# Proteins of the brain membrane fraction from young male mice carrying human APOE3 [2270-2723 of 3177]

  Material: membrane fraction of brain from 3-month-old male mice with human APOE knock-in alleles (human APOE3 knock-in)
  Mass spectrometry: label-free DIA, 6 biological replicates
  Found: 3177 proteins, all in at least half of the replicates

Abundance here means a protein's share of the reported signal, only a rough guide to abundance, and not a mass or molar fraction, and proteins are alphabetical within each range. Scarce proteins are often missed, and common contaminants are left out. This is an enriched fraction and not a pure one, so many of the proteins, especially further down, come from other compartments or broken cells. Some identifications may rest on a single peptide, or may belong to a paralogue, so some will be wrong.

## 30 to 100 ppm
Abce1: known location: cytoplasm and mitochondrion; Actl6b: known location: nucleus; Adcy2: known location: membrane and cell membrane; Adss1: known location: cytoplasm and membrane; Agap1: known location: cytoplasm; Ago2: known location: cytoplasm and p-body; Akr1b8: known location: cytoplasm; Anpep: known location: cell membrane; Aplp2: known location: cell membrane and nucleus; Arf4: known location: Golgi and membrane; Arhgap39: known location: nucleus; Arl1: known location: Golgi and membrane; Atg3: known location: cytoplasm; Avl9: known location: recycling endosome and membrane; Begain: known location: cytoplasm and membrane; Blmh: known location: cytoplasm and cytoplasmic granule; Bltp3b: known location: cytoplasm and cytosol; Cbln1: known location: secreted and postsynaptic cell membrane; Ccar2: known location: nucleus and cytoplasm; Ccdc47: known location: endoplasmic reticulum and rough endoplasmic reticulum membrane; Cdc42se2: known location: cytoplasm and cytoskeleton; Cdc5l: known location: nucleus and cytoplasm; Cdv3: known location: cytoplasm; Cep170: known location: cytoplasm and cytoskeleton; Chrm4: known location: cell membrane and postsynaptic cell membrane; Cisd2: known location: endoplasmic reticulum and mitochondrion.
Clint1: known location: cytoplasm and perinuclear region; Clip1: known location: cytoplasm and cytoskeleton; Cnn3; Cnr1: known location: cell membrane and mitochondrion; Cog4: known location: cytoplasm and cytosol; Col6a1: known location: secreted and extracellular space; Comt: known location: cytoplasm and cell membrane; Copb1: known location: cytoplasm and Golgi; Cpm: known location: cell membrane; Cpne9; Creb1: known location: nucleus; Csnk2b: known location: nucleus; Cul1; Dag1: known location: secreted and extracellular space; Dcaf7: known location: cytoplasm and nucleus; Dnajb12: known location: endoplasmic reticulum and nucleus; Dock9: known location: endomembrane system; Dtd1: known location: nucleus and cytoplasm; Edf1: known location: cytoplasm and nucleus; Efr3a: known location: cell membrane and cytoplasm; Eif4g3; Eif5: known location: cytoplasm; Elmod1; Eml2: known location: cytoplasm and cytoskeleton; Enah: known location: cytoplasm and cytoskeleton; Faim2: known location: cell membrane and membrane raft.
Fga: known location: secreted; Fgf12: known location: nucleus; Fn3k; G6pdx: known location: cytoplasm and cytosol; Get4: known location: cytoplasm and cytosol; Gipc1: known location: cytoplasm and membrane; Glipr2: known location: Golgi; Glrx: known location: cytoplasm; Golga5: known location: Golgi; Golt1b: known location: Golgi; Gosr2: known location: Golgi and endoplasmic reticulum; Grid1: known location: postsynaptic cell membrane; Gsta4: known location: cytoplasm; Gstz1: known location: cytoplasm; Hapln1: known location: secreted and extracellular space; Hcfc1: known location: nucleus and cytoplasm; Hdgf: known location: nucleus and cytoplasm; Hebp1: known location: cytoplasm; Hnrnpul1: known location: nucleus; Hsd11b1: known location: endoplasmic reticulum; Hsdl2: known location: peroxisome and mitochondrion; Huwe1: known location: cytoplasm and nucleus; Icmt: known location: endoplasmic reticulum; Idi1: known location: peroxisome; Iglon5: known location: secreted; Itpa: known location: cytoplasm.
Kcnd3: known location: cell membrane and sarcolemma; Kcnj3: known location: membrane; Kdsr: known location: endoplasmic reticulum; Kpna3: known location: cytoplasm and nucleus; Kpna4: known location: cytoplasm and nucleus; Kpna6: known location: cytoplasm; Larp1: known location: cytoplasm and cytoplasmic granule; Limch1: known location: cytoplasm and cytoskeleton; Lnpep: known location: cell membrane and endomembrane system; Lrpap1: known location: rough endoplasmic reticulum lumen and endoplasmic reticulum; Lrrtm1: known location: cell membrane and postsynaptic cell membrane; Lta4h: known location: cytoplasm; Luc7l3: known location: nucleus; Luzp1: known location: cytoplasm and cytoskeleton; Ly6h: known location: cell membrane; Magi1: known location: cytoplasm and cell membrane; Mapre1: known location: cytoplasm and cytoskeleton; Marchf5: known location: mitochondrion and endoplasmic reticulum; Mast1: known location: cell membrane and cytoplasm; Mcat: known location: mitochondrion; Mcts1: known location: cytoplasm; Mical3: known location: cytoplasm and cell cortex; Mpp1: known location: cell membrane and cell projection; Mrpl49: known location: mitochondrion; Mrps15: known location: mitochondrion; Mrps23: known location: mitochondrion.
Mrps27: known location: cytoplasm and mitochondrion; Mrps35: known location: mitochondrion; Nck2: known location: cytoplasm and endoplasmic reticulum; Ncstn: known location: membrane and cytoplasmic vesicle membrane; Ndufaf1: known location: mitochondrion; Neo1: known location: cell membrane; Nipsnap3b: known location: cytoplasm and cytosol; Nmral1: known location: cytoplasm and perinuclear region; Nt5m: known location: mitochondrion; Nucb1: known location: Golgi and cytoplasm; Numa1: known location: nucleus and nucleoplasm; Nup133: known location: nucleus and nuclear pore complex; Oxsm: known location: mitochondrion; Pag1: known location: cell membrane; Pak5: known location: mitochondrion and cytoplasm; Parva: known location: cell junction and focal adhesion; Pdcd10: known location: cytoplasm and Golgi; Pde1a: known location: cell projection and cilium; Pfdn2: known location: nucleus and cytoplasm; Pgm3; Pip4p2: known location: late endosome membrane and lysosome; Pitpnm3: known location: endomembrane system; Plch2: known location: cytoplasm and cell membrane; Plekha6; Plppr3: known location: membrane; Plxna2: known location: cell membrane.
Prep: known location: cytoplasm; Prpsap2; Prrc2a: known location: cytoplasm and nucleus; Prrc2c: known location: cytoplasm and stress granule; Prxl2b: known location: cytoplasm and cytosol; Psmc4: known location: cytoplasm and nucleus; Psmd12; Psmd4; Psmd8; Ptdss1: known location: endoplasmic reticulum; Ptpn11: known location: cytoplasm; Ptpn9: known location: cytoplasm; Qki: known location: cytoplasm and nucleus; Rab11fip2: known location: cell membrane and recycling endosome membrane; Rab24: known location: cytoplasm and cytosol; Rab26: known location: cytoplasmic vesicle and secretory vesicle membrane; Rab3gap1: known location: cytoplasm and endoplasmic reticulum; Rabgap1: known location: cytoplasm and cytosol; Rad23b: known location: nucleus and cytoplasm; Rims3: known location: synapse; Robo2: known location: membrane; Rps15: known location: cytoplasm; Rsl1d1: known location: nucleus and nucleolus; Scfd1: known location: cytoplasm and endoplasmic reticulum; Scn4b: known location: cell membrane; Scn8a: known location: cell membrane and cell projection.
Sel1l: known location: endoplasmic reticulum; Sema4d: known location: cell membrane; Setd7: known location: nucleus and chromosome; Sez6l: known location: cell membrane and endoplasmic reticulum; Sf3a3: known location: nucleus; Slc23a2: known location: cell membrane; Slc25a19: known location: mitochondrion; Slc25a24: known location: mitochondrion; Slc4a3: known location: cell membrane; Slc9a6: known location: endosome membrane and recycling endosome membrane; Slmap: known location: cell membrane and sarcolemma; Sltm: known location: nucleus; Snap29: known location: cytoplasm and Golgi; Sncg: known location: cytoplasm and perinuclear region; Snrpf: known location: cytoplasm and cytosol; Son: known location: nucleus; Sqor: known location: mitochondrion; Srpk2: known location: cytoplasm and nucleus; Stk24: known location: cytoplasm and nucleus; Stx4: known location: cell membrane and cell projection; Sult4a1: known location: cytoplasm; Tacc1: known location: cytoplasm and nucleus; Taco1: known location: mitochondrion; Tapt1: known location: cytoplasm and cytoskeleton; Tbl2; Tdrkh: known location: cytoplasm and mitochondrion.
Timm10: known location: mitochondrion; Timm17b: known location: mitochondrion; Tiprl: known location: cytoplasm; Tmco1: known location: endoplasmic reticulum and Golgi; Tmem109: known location: nucleus and endoplasmic reticulum; Tmem121b; Tmem143: known location: membrane; Tomm20: known location: mitochondrion; Tppp3: known location: cytoplasm and cytoskeleton; Tsc2: known location: lysosome and cytoplasm; Txndc12: known location: endoplasmic reticulum; Txnrd1: known location: cytoplasm; Usp7: known location: nucleus and cytoplasm; Vps13c: known location: mitochondrion and lipid droplet; Vps33a: known location: cytoplasmic vesicle and late endosome membrane; Vps39: known location: cytoplasm and lysosome; Vps53: known location: Golgi and endosome membrane; Wipi2: known location: preautophagosomal structure membrane; Xpo1: known location: cytoplasm and nucleus; Yars2: known location: mitochondrion.

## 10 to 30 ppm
Abcb4: known location: cell membrane and apical cell membrane; Abcf2; Abhd11: known location: mitochondrion; Acat2: known location: cytoplasm and cytosol; Acbd3: known location: Golgi and mitochondrion; Aco1: known location: cytoplasm and cytosol; Acss1: known location: mitochondrion; Adcy8: known location: cell membrane and basolateral cell membrane; Adgrb2: known location: cell membrane and secreted; Adgrg1: known location: cell membrane and secreted; Ado; Adss2: known location: cytoplasm and mitochondrion; Agfg1: known location: nucleus and cytoplasmic vesicle; Agpat5: known location: endoplasmic reticulum and nucleus; Ahi1: known location: cytoplasm and cytoskeleton.
Aimp1: known location: nucleus and cytoplasm; Aip: known location: cytoplasm; Ak2: known location: mitochondrion; Aldh9a1: known location: cytoplasm and cytosol; Ap3s1: known location: Golgi and cytoplasmic vesicle membrane; Apc: known location: cell junction and adherens junction; Arl15; Arl3: known location: Golgi and cytoplasm; Arxes1: known location: endoplasmic reticulum; Atg9a: known location: preautophagosomal structure membrane and cytoplasmic vesicle; Bbs10: known location: cell projection and cilium; Bckdk: known location: mitochondrion; Blvra: known location: cytoplasm and cytosol; Btf3: known location: cytoplasm and nucleus; C2cd5: known location: cytoplasmic vesicle membrane and cytoplasm.
Cacnb1: known location: cell membrane and sarcolemma; Cacnb3: known location: cytoplasm; Cacybp: known location: nucleus and cytoplasm; Cad: known location: cytoplasm and nucleus; Calcoco1: known location: cytoplasm and nucleus; Camsap2: known location: cytoplasm and cytoskeleton; Capn2: known location: cytoplasm and cell membrane; Ccdc22: known location: endosome and cytoplasm; Cdh11: known location: cell membrane; Cetn2: known location: cytoplasm and cytoskeleton; Chrm1: known location: cell membrane and postsynaptic cell membrane; Chtop: known location: nucleus and nucleolus; Cldn11: known location: cell junction and tight junction; Coasy: known location: cytoplasm and mitochondrion; Col12a1: known location: secreted and extracellular space.
Col4a1: known location: secreted and extracellular space; Col6a2: known location: secreted and extracellular space; Col6a5: known location: secreted and extracellular space; Cope: known location: cytoplasm and Golgi; Copg2: known location: cytoplasm and cytosol; Cops6: known location: cytoplasm and nucleus; Coro7: known location: Golgi and cytoplasmic vesicle; Cox7c: known location: mitochondrion; Cpt1a: known location: mitochondrion; Cr1l: known location: membrane; Csnk2a2: known location: nucleus and cytoplasm; Cstb: known location: cytoplasm; Ctnna3: known location: cytoplasm and cytoskeleton; Dctn3: known location: cytoplasm and cytoskeleton; Ddx19a: known location: cytoplasm and nucleus.
Dnaja4: known location: membrane; Dock1: known location: cytoplasm and membrane; Dock10: known location: nucleus and cytoplasm; Dock4: known location: cell membrane and cytoplasm; Dock7: known location: cell projection and axon; Dpp3: known location: cytoplasm and cytosol; Dzank1: known location: cytoplasm and cytoskeleton; Edc4: known location: cytoplasm and p-body; Eif4e: known location: cytoplasm and p-body; Eif4g2; Eif6: known location: cytoplasm and nucleus; Eln: known location: secreted and extracellular space; Emc8: known location: endoplasmic reticulum; Ephb1: known location: cell membrane and early endosome membrane; Ero1a: known location: endoplasmic reticulum and Golgi.
Exd2: known location: mitochondrion and nucleus; Fah; Fam171b: known location: cytoplasmic granule and membrane; Fam210a: known location: membrane and mitochondrion; Fam81a: known location: postsynaptic density and cytoplasm; Fam98a; Fn1: known location: secreted and extracellular space; Folh1: known location: cell membrane; Frmd4a: known location: cytoplasm and cytoskeleton; G3bp1: known location: cytoplasm and cytosol; Gatad2b: known location: nucleus and chromosome; Gclm; Gfm1: known location: mitochondrion; Gjc3: known location: cell membrane and cell junction; Glra1: known location: postsynaptic cell membrane and synapse.
Gnb3; Gss; Gtpbp1: known location: cytoplasm; Habp4: known location: nucleus and cytoplasm; Hnrnpf: known location: nucleus and nucleoplasm; Hspb1: known location: cytoplasm and nucleus; Htt: known location: cytoplasm and nucleus; Igkc; Igsf9b: known location: cell membrane and postsynaptic cell membrane; Ildr2: known location: endoplasmic reticulum and cell junction; Ilvbl: known location: endoplasmic reticulum; Inpp1; Ipo7: known location: cytoplasm and nucleus; Ipo9: known location: cytoplasm and nucleus; Itpr2: known location: endoplasmic reticulum and cytoplasmic vesicle.
Jcad: known location: cell junction and adherens junction; Jph3: known location: cell membrane and endoplasmic reticulum; Kars1: known location: cytoplasm and cytosol; Kazn: known location: cell junction and nucleus; Kcmf1: known location: cytoplasm and late endosome; Kcna4: known location: cell membrane and cell projection; Kcna5: known location: cell membrane; Kcna6: known location: cell membrane; Kctd8: known location: presynaptic cell membrane and postsynaptic cell membrane; Kiaa1671; Kndc1: known location: cell projection and dendrite; Krt18: known location: nucleus and cytoplasm; Krt19; Lamp2: known location: lysosome and endosome membrane; Lamtor2: known location: late endosome membrane and lysosome.
Lamtor3: known location: late endosome membrane; Lin7b: known location: cell membrane and basolateral cell membrane; Lman2: known location: Golgi; Lmbrd2: known location: cell membrane; Lmtk2: known location: membrane; Lmtk3: known location: membrane and cell projection; Lrrtm2: known location: cell membrane and postsynaptic cell membrane; Lrrtm3: known location: cell membrane and postsynaptic cell membrane; Lsm8: known location: nucleus; Luc7l2: known location: nucleus and nucleoplasm; Lyrm4: known location: mitochondrion and nucleus; Map2k2: known location: cytoplasm and membrane; Map4k4: known location: cytoplasm; Mark3: known location: cell membrane and cell projection; Mat2b.
Micu1: known location: mitochondrion; Mif: known location: secreted and cytoplasm; Miga2: known location: mitochondrion; Mmgt1: known location: endoplasmic reticulum and Golgi; Mon2: known location: early endosome membrane; Mpi: known location: cytoplasm; Mrpl10: known location: mitochondrion; Mrpl23: known location: mitochondrion; Mrpl4: known location: mitochondrion; Mrpl41: known location: mitochondrion; Mrpl44: known location: mitochondrion; Mrps21: known location: mitochondrion; Mrps28: known location: mitochondrion; Mybbp1a: known location: nucleus and nucleolus; Mycbp2: known location: nucleus and cell projection.
Myh1: known location: cytoplasm and myofibril; Nae1: known location: cell membrane; Ndufab1: known location: mitochondrion; Nhp2: known location: nucleus and nucleolus; Nhsl2; Nit2: known location: cytoplasm; Noc4l: known location: nucleus and nucleolus; Nup210: known location: nucleus and nuclear pore complex; Olfm2: known location: secreted and synapse; Otud6b; Pafah1b3: known location: cytoplasm; Pam16: known location: mitochondrion; Pdxdc1; Pgap1: known location: endoplasmic reticulum; Pip4k2c: known location: endoplasmic reticulum and cytoplasm.
Pitrm1: known location: mitochondrion; Plcl1: known location: cytoplasm; Plrg1: known location: nucleus; Plxnc1: known location: membrane; Postn: known location: Golgi and secreted; Ppm1a: known location: nucleus and cytoplasm; Ppp1r2; Ppp3r2: known location: mitochondrion; Preb: known location: endoplasmic reticulum and nucleus; Prpf31: known location: nucleus and cajal body; Prps1; Psma3: known location: cytoplasm and nucleus; Psmd13; Psmd7; Psmd9.
Ptpn23: known location: nucleus and cytoplasm; Ptprn: known location: membrane and cytoplasmic vesicle; Uncharacterized protein C2orf72 homolog (Q9CYS6); Rab30: known location: membrane and Golgi; Ralgapa1: known location: cytoplasm and nucleus; Ralgapb; Rasgrf2: known location: cytoplasm and cell membrane; Rbfox3: known location: nucleus and cytoplasm; Rbm10: known location: nucleus; Rbm46: known location: cytoplasm; Rhot2: known location: mitochondrion; Ric8a: known location: cytoplasm and cell cortex; Rims2: known location: synapse and synaptosome; Rnf170: known location: endoplasmic reticulum; Rp2: known location: cell membrane and cell projection.
Rragb: known location: cytoplasm and lysosome; Sars2: known location: mitochondrion; Sart1: known location: nucleus; Scn1a: known location: cell membrane; Scn4a: known location: cell membrane; Sdc3: known location: cell membrane; Sema4a: known location: cell membrane; Serpina1a: known location: secreted; Sf3b4: known location: nucleus; Sf3b5: known location: nucleus; Sgsm1: known location: Golgi and cytoplasm; Sgta: known location: cytoplasm and nucleus; Sirt5: known location: mitochondrion and cytoplasm; Slc18a2: known location: cytoplasmic vesicle and secretory vesicle; Slc1a1: known location: cell membrane and apical cell membrane.
Slc25a35: known location: mitochondrion; Slc30a1: known location: cell membrane and basolateral cell membrane; Slc7a8: known location: cell membrane and basolateral cell membrane; Smarce1: known location: nucleus; Sntb1: known location: cell membrane and sarcolemma; Snx4: known location: early endosome and early endosome membrane; Spart: known location: cytoplasm and midbody; Spata2l; Srp68: known location: cytoplasm and nucleus; Stk32c; Stt3b: known location: endoplasmic reticulum; Sub1: known location: nucleus; Sugp2: known location: nucleus; Sumo2: known location: nucleus and pml body; Taok2: known location: cytoplasmic vesicle membrane and cytoplasm.
Tcp11l1; Tial1: known location: nucleus and cytoplasm; Tmem19: known location: membrane; Tnpo3: known location: nucleus and cytoplasm; Tomm34: known location: cytoplasm and mitochondrion; Trappc2: known location: cytoplasm and perinuclear region; Trpm1: known location: cell membrane and endoplasmic reticulum; Tsn: known location: cytoplasm and nucleus; Ttc19: known location: mitochondrion; Tubgcp2: known location: cytoplasm and cytoskeleton; Tubgcp3: known location: cytoplasm and cytoskeleton; U2af1: known location: nucleus; Ube2j1: known location: endoplasmic reticulum; Ube2k: known location: cytoplasm; Ube3c.
Usp9y; Vamp4: known location: Golgi; Vamp7: known location: cytoplasmic vesicle and secretory vesicle membrane; Vps50: known location: recycling endosome and membrane; Vwa1: known location: secreted and extracellular space; Vwa5a; Wbp2: known location: cytoplasm and nucleus; Wdr11: known location: cytoplasm and cytoskeleton; Wipf3: known location: cytoplasm; Xpnpep1: known location: cytoplasm and cytosol; Yif1b: known location: endoplasmic reticulum and Golgi; Znf326: known location: nucleus.